Proteins co-purifying with FLAG-tagged Legionella effector Lpg1625 (LpPIP) from mitochondria of human Flp-In T-REx 293 cells

Lpg1625, also called LpPIP, is an effector that Legionella pneumophila injects into host cells through its type IVB secretion system. It is a tail-anchored protein of the mitochondrial outer membrane and carries an RVxF motif, the short sequence many regulatory partners use to bind protein phosphatase 1 (PP1). FLAG-tagged Lpg1625 was expressed in human Flp-In T-REx 293 cells by tetracycline induction. Mitochondria were then isolated and immunoprecipitated with anti-FLAG, and the result was compared with the same pull-down from parental cells that lack the bait.

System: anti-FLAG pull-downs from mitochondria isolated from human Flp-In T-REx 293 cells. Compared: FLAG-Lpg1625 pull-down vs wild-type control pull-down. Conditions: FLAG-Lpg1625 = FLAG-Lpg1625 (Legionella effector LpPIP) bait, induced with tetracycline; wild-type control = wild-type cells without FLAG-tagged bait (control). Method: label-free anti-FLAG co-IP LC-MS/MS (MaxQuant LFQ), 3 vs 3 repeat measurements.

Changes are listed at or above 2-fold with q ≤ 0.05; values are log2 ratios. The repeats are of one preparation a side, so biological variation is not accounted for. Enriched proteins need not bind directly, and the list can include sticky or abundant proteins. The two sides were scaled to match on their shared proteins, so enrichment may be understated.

Of 521 proteins tested, 16 were enriched.

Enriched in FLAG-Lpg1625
Serine/threonine-protein phosphatase PP1-alpha catalytic subunit (PPP1CA): +6.4, q=1e-08; Serine/threonine-protein phosphatase PP1-gamma catalytic subunit (PPP1CC): +6.3, q=5e-08; Cytochrome b-c1 complex subunit 2, mitochondrial (UQCRC2): +1.7, q=0.006; Regulator of microtubule dynamics protein 3 (RMDN3): +1.7, q=0.0002; MICOS complex subunit MIC60 (IMMT): +1.5, q=0.005; Non-selective voltage-gated ion channel VDAC2 (VDAC2): +1.3, q=0.006; ADP/ATP translocase 3 (SLC25A6/SLC25A4): +1.2, q=0.003; Translocon-associated protein subunit delta (SSR4): +1.1, q=0.006; Emerin (EMD): +1.1, q=0.003; Dolichyl-diphosphooligosaccharide--protein glycosyltransferase subunit DAD1 (DAD1): +1.1, q=0.006; Non-selective voltage-gated ion channel VDAC3 (VDAC3): +1.1, q=0.04; ATP-binding cassette sub-family D member 3 (ABCD3): +1.0, q=0.005; Leucine-rich repeat-containing protein 59 (LRRC59): +1.0, q=0.003; DDRGK domain-containing protein 1 (DDRGK1): +1.0, q=0.006; ATP synthase F(1) complex subunit beta, mitochondrial (ATP5F1B): +1.0, q=0.006.

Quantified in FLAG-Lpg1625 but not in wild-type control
Leucine-rich repeat-containing protein 1 (LRRC1): 3/3 replicates.

The PP1-alpha and PP1-gamma catalytic subunits stand far above everything else, at roughly 80-fold, which fits binding through the RVxF motif. The remaining enrichments are modest, about 2- to 3.5-fold. They involve abundant membrane proteins of mitochondria (VDAC2, VDAC3, ADP/ATP translocase, UQCRC2, MIC60) and of the ER and nuclear envelope (SSR4, DAD1, LRRC59, emerin), which probably co-purify from a crude mitochondrial fraction rather than being direct partners. The three replicates per group are technical repeats from a single cell line, so they do not capture biological variation.